== BT_2264 – Outer membrane protein Omp121 in Bacteroides thetaiotaomicron ==

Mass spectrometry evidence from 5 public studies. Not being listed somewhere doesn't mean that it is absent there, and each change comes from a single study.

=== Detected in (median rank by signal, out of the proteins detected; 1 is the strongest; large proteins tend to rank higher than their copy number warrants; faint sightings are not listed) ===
  cultured cells | no. 400 of 2000 (3 studies, 260 to 530)
  cultured cells (Bacteroides thetaiotaomicron with Agathobacter rectalis) | no. 690 of 2000 (1 study)

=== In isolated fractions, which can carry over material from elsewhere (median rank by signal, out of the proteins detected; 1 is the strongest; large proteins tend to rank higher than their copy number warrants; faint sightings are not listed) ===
  cultured cells, membranes | no. 57 of 3200 (1 study)
  cultured cells, outer membrane vesicles | no. 38 of 760 (1 study)

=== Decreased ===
  Bacteroides thetaiotaomicron VPI-5482 cultures in minimal medium | egg-white protein vs glucose as sole carbon source | 4.1× (n=3)
  Bacteroides thetaiotaomicron grown anaerobically in mGAM medium | co-culture with Agathobacter rectalis vs mono-culture | 1.5× (n=4)
  whole cells of Bacteroides thetaiotaomicron VPI-5482 | BT1221 (G6PDH) deletion vs wild type | 18× (n=6)
  whole cells of Bacteroides thetaiotaomicron VPI-5482 | rokA (glucokinase) deletion vs wild type | 6.2× (n=5)
  whole cells of Bacteroides thetaiotaomicron VPI-5482 | rokA deletion in ppGpp0 background vs ppGpp0 alone | 3.4× (n=6)